**Nostrin, Nostrin in Rattus norvegicus**

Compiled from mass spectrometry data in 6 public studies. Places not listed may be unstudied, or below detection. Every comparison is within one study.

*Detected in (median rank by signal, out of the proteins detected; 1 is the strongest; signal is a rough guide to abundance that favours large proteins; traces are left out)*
testis  no. 1500 of 4200 (2 studies, 1400 to 1700)
glomerulus  no. 2300 of 6200 (1 study)
lung  no. 2100 of 5100 (3 studies, 480 to 5500)
liver  no. 1700 of 3000 (2 studies, 1200 to 2200)
spleen  no. 1600 of 2600 (1 study)
NR8383 cells  no. 2600 of 6000 (1 study)
kidney tubules  no. 4000 of 5900 (1 study)

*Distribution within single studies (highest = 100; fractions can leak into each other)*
lung 100, kidney 37, liver 35, testis 20, down to brain 13
testis 100, lung 64

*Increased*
liver of adult female Wistar rats; pregnancy (day 18 of gestation) vs non-pregnant: 1.7× (n=7)

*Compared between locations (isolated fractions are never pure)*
Rattus norvegicus; kidney vs lung: 2.4× lower (n=8, technical repeats)
Rattus norvegicus; tubules vs glomeruli, after ex vivo perifusion: 6× lower (n=3)
Rattus norvegicus; liver vs brain: 2× higher (n=8, technical repeats)